**C20h6orf136 (Similar to human chromosome 6 open reading frame 136), Rattus norvegicus [A0ABK0LCS5]**

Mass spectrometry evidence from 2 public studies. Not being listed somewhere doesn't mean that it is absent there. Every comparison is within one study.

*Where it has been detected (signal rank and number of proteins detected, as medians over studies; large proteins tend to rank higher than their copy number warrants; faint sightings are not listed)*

cerebellar white matter  #2800 of 4900 (1 study)
cerebellum molecular layer  #3000 of 5100 (1 study)
INS-1E cells  #4500 of 10000 (1 study)

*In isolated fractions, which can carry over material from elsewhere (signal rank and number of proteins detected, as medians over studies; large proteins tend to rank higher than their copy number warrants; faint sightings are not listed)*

INS-1E cells, membranes  #2500 of 9300 (1 study)

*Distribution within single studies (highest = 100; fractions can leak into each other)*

fractions of INS-1E cells: membranes 100, whole 37, nucleus 25

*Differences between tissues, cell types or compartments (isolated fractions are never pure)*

membrane fraction vs total lysate — Rattus norvegicus INS-1E cells — 2.1× higher (n=3)
nucleus vs total lysate — Rattus norvegicus INS-1E cells — 1.5× lower (n=3)